# recU (Holliday junction resolvase RecU) in Staphylococcus aureus [Q2FYI1]

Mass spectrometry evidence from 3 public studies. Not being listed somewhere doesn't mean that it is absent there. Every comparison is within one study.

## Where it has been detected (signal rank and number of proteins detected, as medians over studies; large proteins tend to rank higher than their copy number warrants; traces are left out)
• cultured cells [rank 920 of 1600 (1 study)]

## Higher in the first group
• crizotinib (0.5x MIC, 2 h) vs untreated, in S. aureus Newman cultured in TSB: 2× (n=3)
• monensin-resistant mutant 1 vs susceptible parent strain, in Staphylococcus aureus USA300 JE2 strains grown in Mueller-Hinton broth: 1.4× (n=2)
• monensin-resistant mutant 2 vs susceptible parent strain, in Staphylococcus aureus USA300 JE2 strains grown in Mueller-Hinton broth: 1.4× (n=2)
• monensin-resistant mutant 3 vs susceptible parent strain, in Staphylococcus aureus USA300 JE2 strains grown in Mueller-Hinton broth: 1.7× (n=2)
• monensin-resistant mutant 4 vs susceptible parent strain, in Staphylococcus aureus USA300 JE2 strains grown in Mueller-Hinton broth: 1.5× (n=2)